Protein content of control CT26 mouse colorectal carcinoma cells (rows 1–211 of 2111)

CT26 is a colon carcinoma line that arose in a BALB/c mouse after exposure to a chemical carcinogen, and it is widely used in syngeneic tumour and liver-metastasis models. These are the control cells from a study of apelin, a peptide hormone that is cut from its precursor proapelin by the protease Furin. Total protein extracts were digested and measured by label-free mass spectrometry.

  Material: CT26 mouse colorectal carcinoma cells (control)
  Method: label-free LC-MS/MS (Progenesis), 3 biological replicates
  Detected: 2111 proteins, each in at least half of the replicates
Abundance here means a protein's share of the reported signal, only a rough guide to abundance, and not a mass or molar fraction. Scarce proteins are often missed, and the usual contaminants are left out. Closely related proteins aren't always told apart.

  Vim/Nefl/Prph/… Vimentin: 43000 ppm
  Eno1 Alpha-enolase: 32000 ppm
  H4c1 Histone H4: 27000 ppm
  H2bc7/H2bc14/H2bc1/… Histone H2B type 1-F/J/L: 24000 ppm
  Hsp90ab1/Lrguk Heat shock protein HSP 90-beta: 19000 ppm
  Eef1a1 Elongation factor 1-alpha 1: 15000 ppm
  Gapdh/Gapdhs Glyceraldehyde-3-phosphate dehydrogenase: 15000 ppm
  Pkm/Pklr Pyruvate kinase PKM: 14000 ppm
  Plec Plectin: 11000 ppm
  Ahnak Protein Ahnak: 11000 ppm
  Hspa8 Heat shock cognate 71 kDa protein: 11000 ppm
  Lgals1 Galectin-1: 10000 ppm
  Eef2 Elongation factor 2: 10000 ppm
  Anxa2 Annexin A2: 10000 ppm
  Hspd1 60 kDa heat shock protein, mitochondrial: 10000 ppm
  Ppia Peptidyl-prolyl cis-trans isomerase A: 9700 ppm
  Ldha L-lactate dehydrogenase A chain: 9600 ppm
  Ncl Nucleolin: 8700 ppm
  Rps27a/Ubb/Ubc Ubiquitin-ribosomal protein eS31 fusion protein: 8500 ppm
  Hspa5 Endoplasmic reticulum chaperone BiP: 7800 ppm
  Flna Filamin-A: 7700 ppm
  Lmna Prelamin-A/C: 6300 ppm
  Pgk1/Pgk2 Phosphoglycerate kinase 1: 6200 ppm
  Mdh2 Malate dehydrogenase, mitochondrial: 6000 ppm
  Aldoa/Aldoc Fructose-bisphosphate aldolase A: 5900 ppm
  Hsp90b1 Endoplasmin: 5900 ppm
  Tpi1 Triosephosphate isomerase: 5700 ppm
  Cfl1 Cofilin-1: 5600 ppm
  Hsp90aa1 Heat shock protein HSP 90-alpha: 5400 ppm
  Phgdh D-3-phosphoglycerate dehydrogenase: 5200 ppm
  Atp5f1a ATP synthase F(1) complex subunit alpha, mitochondrial: 5100 ppm
  Pgam1/Pgam2 Phosphoglycerate mutase 1: 5100 ppm
  Rps3 Small ribosomal subunit protein uS3: 5000 ppm
  Eef1g Elongation factor 1-gamma: 4900 ppm
  Myh9/Myh11 Myosin-9: 4700 ppm
  Atp5f1b ATP synthase F(1) complex catalytic subunit beta, mitochondrial: 4600 ppm
  Rack1 Small ribosomal subunit protein RACK1: 4600 ppm
  Ywhaz 14-3-3 protein zeta/delta: 4400 ppm
  Rpsa Small ribosomal subunit protein uS2: 4300 ppm
  Rpl4 Large ribosomal subunit protein uL4: 4300 ppm
  Rpl7a Large ribosomal subunit protein eL8: 3900 ppm
  Hspa9 Stress-70 protein, mitochondrial: 3800 ppm
  Hnrnpk Heterogeneous nuclear ribonucleoprotein K: 3800 ppm
  Tln1 Talin-1: 3700 ppm
  Tubb5/Tubb1 Tubulin beta-5 chain: 3700 ppm
  Rps4x Small ribosomal subunit protein eS4: 3700 ppm
  Anxa1/Arid1a Annexin A1: 3600 ppm
  Rps3a Small ribosomal subunit protein eS1: 3400 ppm
  Aldh2/Aldh1a7/Aldh1a1/… Aldehyde dehydrogenase, mitochondrial: 3400 ppm
  Anxa3 Annexin A3: 3400 ppm
  Hnrnpu Heterogeneous nuclear ribonucleoprotein U: 3400 ppm
  Pfn1 Profilin-1: 3400 ppm
  Ran GTP-binding nuclear protein Ran: 3400 ppm
  Calr Calreticulin: 3300 ppm
  Pdia3 Protein disulfide-isomerase A3: 3200 ppm
  Tcp1 T-complex protein 1 subunit alpha: 3100 ppm
  Eif4a1/Eif4a2 Eukaryotic initiation factor 4A-I: 3100 ppm
  Rps8 Small ribosomal subunit protein eS8: 3000 ppm
  Shmt2 Serine hydroxymethyltransferase, mitochondrial: 2900 ppm
  Hnrnpa1 Heterogeneous nuclear ribonucleoprotein A1: 2900 ppm
  Snd1 Staphylococcal nuclease domain-containing protein 1: 2900 ppm
  Psat1 Phosphoserine aminotransferase: 2900 ppm
  Rpl6 Large ribosomal subunit protein eL6: 2900 ppm
  Cct8 T-complex protein 1 subunit theta: 2900 ppm
  Serpinh1 Serpin H1: 2900 ppm
  Gstp1/Gstp2 Glutathione S-transferase P 1: 2800 ppm
  Actn4 Alpha-actinin-4: 2800 ppm
  Hnrnpa2b1 Heterogeneous nuclear ribonucleoproteins A2/B1: 2800 ppm
  Vcp/Afg2a/Katnal2 Transitional endoplasmic reticulum ATPase: 2700 ppm
  H2ac25/Hist1h2af/H2ac12/… Histone H2A type 3: 2700 ppm
  Cct2 T-complex protein 1 subunit beta: 2600 ppm
  Anxa5 Annexin A5: 2500 ppm
  Prdx1 Peroxiredoxin-1: 2500 ppm
  Rps2 Small ribosomal subunit protein uS5: 2500 ppm
  Rpl5 Large ribosomal subunit protein uL18: 2400 ppm
  Rps7 Small ribosomal subunit protein eS7: 2400 ppm
  Mybbp1a Myb-binding protein 1A: 2400 ppm
  Gpi Glucose-6-phosphate isomerase: 2400 ppm
  Cct3/Cdo1 T-complex protein 1 subunit gamma: 2400 ppm
  Flnb Filamin-B: 2400 ppm
  Rplp0 Large ribosomal subunit protein uL10: 2400 ppm
  Rps9 Small ribosomal subunit protein uS4: 2300 ppm
  Rps5 Small ribosomal subunit protein uS7: 2300 ppm
  Smc4 Structural maintenance of chromosomes protein 4: 2200 ppm
  Rps19 Small ribosomal subunit protein eS19: 2200 ppm
  Rps16 Small ribosomal subunit protein uS9: 2200 ppm
  Rpl7 Large ribosomal subunit protein uL30: 2200 ppm
  Pa2g4 Proliferation-associated protein 2G4: 2200 ppm
  Cct4 T-complex protein 1 subunit delta: 2200 ppm
  Atic Bifunctional purine biosynthesis protein ATIC: 2200 ppm
  Arhgdia Rho GDP-dissociation inhibitor 1: 2200 ppm
  Clic1 Chloride intracellular channel protein 1: 2100 ppm
  Hmgb1 High mobility group protein B1: 2100 ppm
  Rps13 Small ribosomal subunit protein uS15: 2000 ppm
  Hspe1 10 kDa heat shock protein, mitochondrial: 2000 ppm
  Pcna Proliferating cell nuclear antigen: 2000 ppm
  Fasn Fatty acid synthase: 2000 ppm
  Rpl13 Large ribosomal subunit protein eL13: 2000 ppm
  Cltc Clathrin heavy chain 1: 2000 ppm
  Cct5 T-complex protein 1 subunit epsilon: 1900 ppm
  Rpl18 Large ribosomal subunit protein eL18: 1900 ppm
  P4hb Protein disulfide-isomerase: 1900 ppm
  Pabpc1/Pabpc1l Polyadenylate-binding protein 1: 1900 ppm
  Npm1 Nucleophosmin: 1900 ppm
  Rpl8 Large ribosomal subunit protein uL2: 1900 ppm
  Rps6 Small ribosomal subunit protein eS6: 1900 ppm
  Hist2h2aa1/H2ac20 Histone H2A type 2-A: 1900 ppm
  Cct6a/Cct6b T-complex protein 1 subunit zeta: 1800 ppm
  Rpl27 Large ribosomal subunit protein eL27: 1800 ppm
  Rpl3 Large ribosomal subunit protein uL3: 1800 ppm
  Esd S-formylglutathione hydrolase: 1700 ppm
  Vars1 Valine--tRNA ligase: 1700 ppm
  Ugdh UDP-glucose 6-dehydrogenase: 1700 ppm
  Ywhae 14-3-3 protein epsilon: 1700 ppm
  Tkt Transketolase: 1600 ppm
  Kpnb1 Importin subunit beta-1: 1600 ppm
  Rps14 Small ribosomal subunit protein uS11: 1600 ppm
  Eprs1 Bifunctional glutamate/proline--tRNA ligase: 1600 ppm
  Rars1 Arginine--tRNA ligase, cytoplasmic: 1600 ppm
  Dlgap5 Disks large-associated protein 5: 1600 ppm
  Wdr1 WD repeat-containing protein 1: 1600 ppm
  Ptbp1/Ptprb Polypyrimidine tract-binding protein 1: 1600 ppm
  Stip1 Stress-induced-phosphoprotein 1: 1500 ppm
  Got2 Aspartate aminotransferase, mitochondrial: 1500 ppm
  Ybx1/Ybx2 Y-box-binding protein 1: 1500 ppm
  Ahcy Adenosylhomocysteinase: 1500 ppm
  Rpl11 Large ribosomal subunit protein uL5: 1500 ppm
  Rps12 Small ribosomal subunit protein eS12: 1500 ppm
  Rpl30 Large ribosomal subunit protein eL30: 1500 ppm
  Rps11 Small ribosomal subunit protein uS17: 1500 ppm
  Phb2 Prohibitin-2: 1500 ppm
  Rpl14 Large ribosomal subunit protein eL14: 1400 ppm
  Cct7 T-complex protein 1 subunit eta: 1400 ppm
  Ywhag 14-3-3 protein gamma: 1400 ppm
  Asns Asparagine synthetase [glutamine-hydrolyzing]: 1400 ppm
  Iqgap1/Iqgap2 Ras GTPase-activating-like protein IQGAP1: 1400 ppm
  Pgd 6-phosphogluconate dehydrogenase, decarboxylating: 1400 ppm
  Myof Myoferlin: 1400 ppm
  Rpl23a Large ribosomal subunit protein uL23: 1400 ppm
  Eef1b Elongation factor 1-beta: 1400 ppm
  Mthfd1 C-1-tetrahydrofolate synthase, cytoplasmic: 1400 ppm
  Hsph1/Sema4f Heat shock protein 105 kDa: 1300 ppm
  Slc25a3 Solute carrier family 25 member 3: 1300 ppm
  Myl6/Myl1/Myl3/… Myosin light polypeptide 6: 1300 ppm
  Ssb Lupus La protein homolog: 1300 ppm
  Rpl10a Large ribosomal subunit protein uL1: 1300 ppm
  Capg Macrophage-capping protein: 1300 ppm
  Rps10 Small ribosomal subunit protein eS10: 1300 ppm
  Gars1 Glycine--tRNA ligase: 1300 ppm
  Phb1 Prohibitin 1: 1300 ppm
  H2az1/H2az2 Histone H2A.Z: 1300 ppm
  Pdia6 Protein disulfide-isomerase A6: 1300 ppm
  Ddx5 Probable ATP-dependent RNA helicase DDX5: 1200 ppm
  Tagln2/Tagln3 Transgelin-2: 1200 ppm
  Rpl13a Large ribosomal subunit protein uL13: 1200 ppm
  Rps15a Small ribosomal subunit protein uS8: 1200 ppm
  Rps25 Small ribosomal subunit protein eS25: 1200 ppm
  Uba1/Uba1y Ubiquitin-like modifier-activating enzyme 1: 1200 ppm
  Rpl23 Large ribosomal subunit protein uL14: 1200 ppm
  Hnrnpm Heterogeneous nuclear ribonucleoprotein M: 1200 ppm
  Sars1 Serine--tRNA ligase, cytoplasmic: 1200 ppm
  Pebp1 Phosphatidylethanolamine-binding protein 1: 1200 ppm
  Prdx6 Peroxiredoxin-6: 1200 ppm
  Fscn1 Fascin: 1200 ppm
  H1-5 Histone H1.5: 1100 ppm
  Eif5a/Eif5a2 Eukaryotic translation initiation factor 5A-1: 1100 ppm
  Prdx2 Peroxiredoxin-2: 1100 ppm
  Dhx35 Protein Dhx35: 1100 ppm
  Rps20 Small ribosomal subunit protein uS10: 1100 ppm
  Pcbp1 Poly(rC)-binding protein 1: 1100 ppm
  Glud1 Glutamate dehydrogenase 1, mitochondrial: 1100 ppm
  Sfpq Splicing factor, proline- and glutamine-rich: 1100 ppm
  Hmgb2 High mobility group protein B2: 1100 ppm
  Impdh2 Inosine-5'-monophosphate dehydrogenase 2: 1100 ppm
  Actc1/Acta2/Actg2/… Actin, alpha cardiac muscle 1: 1100 ppm
  Aars1 Alanine--tRNA ligase, cytoplasmic: 1100 ppm
  Rpl21 Large ribosomal subunit protein eL21: 1100 ppm
  Hspa4 Heat shock 70 kDa protein 4: 1100 ppm
  Dync1h1 Cytoplasmic dynein 1 heavy chain 1: 1000 ppm
  Rps17 Small ribosomal subunit protein eS17: 1000 ppm
  Rpl10/Rpl10l Large ribosomal subunit protein uL16: 1000 ppm
  Hnrnpl Heterogeneous nuclear ribonucleoprotein L: 1000 ppm
  Rpl15 Large ribosomal subunit protein eL15: 1000 ppm
  Rpl26/Ralgapa2 Large ribosomal subunit protein uL24: 1000 ppm
  Mif Macrophage migration inhibitory factor: 1000 ppm
  Rpl28 Large ribosomal subunit protein eL28: 990 ppm
  Ddx21 Nucleolar RNA helicase 2: 980 ppm
  Ipo5 Importin-5: 970 ppm
  Fkbp4 Peptidyl-prolyl cis-trans isomerase FKBP4: 960 ppm
  Slc25a5/Slc25a31 ADP/ATP translocase 2: 950 ppm
  Set Protein SET: 950 ppm
  Fbl/Fbll1 rRNA 2'-O-methyltransferase fibrillarin: 940 ppm
  Cs Citrate synthase, mitochondrial: 930 ppm
  Cald1 Protein Cald1: 930 ppm
  Rpl27a Large ribosomal subunit protein uL15: 930 ppm
  Eif3a Eukaryotic translation initiation factor 3 subunit A: 930 ppm
  Rpl35 Large ribosomal subunit protein uL29: 920 ppm
  Actb Actin, cytoplasmic 1: 920 ppm
  Kpna2 Importin subunit alpha-1: 920 ppm
  Rpl9 Large ribosomal subunit protein uL6: 910 ppm
  Vdac2 Non-selective voltage-gated ion channel VDAC2: 900 ppm
  Psmd2 26S proteasome non-ATPase regulatory subunit 2: 890 ppm
  Hnrnpf Heterogeneous nuclear ribonucleoprotein F: 890 ppm
  Hnrnpab Heterogeneous nuclear ribonucleoprotein A/B: 880 ppm
  Rpl19 Large ribosomal subunit protein eL19: 880 ppm
  Nap1l1 Nucleosome assembly protein 1-like 1: 870 ppm
  Trim28 Transcription intermediary factor 1-beta: 870 ppm
  Btf3 Transcription factor BTF3: 870 ppm
  Cap1 Adenylyl cyclase-associated protein 1: 870 ppm
  Cacybp Calcyclin-binding protein: 850 ppm
  Pcbp2/Pcbp3 Poly(rC)-binding protein 2: 850 ppm

Vimentin heads the list, consistent with the poorly differentiated, mesenchymal-like character of CT26 cells. Close behind are glycolytic enzymes (enolase, GAPDH, pyruvate kinase, lactate dehydrogenase, phosphoglycerate kinase, aldolase, triosephosphate isomerase), chaperones such as HSP90 and HSC70, histones and translation elongation factors, as expected for a fast-growing cultured line.